## CHLRE_08g384150v5, Uncharacterized protein, Chlamydomonas reinhardtii

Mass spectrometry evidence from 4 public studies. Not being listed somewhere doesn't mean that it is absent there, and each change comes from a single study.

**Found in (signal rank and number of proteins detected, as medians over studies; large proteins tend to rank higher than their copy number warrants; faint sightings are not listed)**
* cultured cells	rank 3600 of 7100 (3 studies, 2100 to 6400)

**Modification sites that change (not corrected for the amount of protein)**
* S10 phosphorylation (CHLRE_08g384150v5): high light for 24 h vs normal light [Chlamydomonas reinhardtii cells grown photoautotrophically in TP medium (strains CC-124, CC-125 and CC-4375 IFT46::YFP)]: 2× higher (n=12)
* S867 phosphorylation (CHLRE_08g384150v5): high light for 24 h vs normal light [Chlamydomonas reinhardtii cells grown photoautotrophically in TP medium (strains CC-124, CC-125 and CC-4375 IFT46::YFP)]: 6.9× higher (n=12)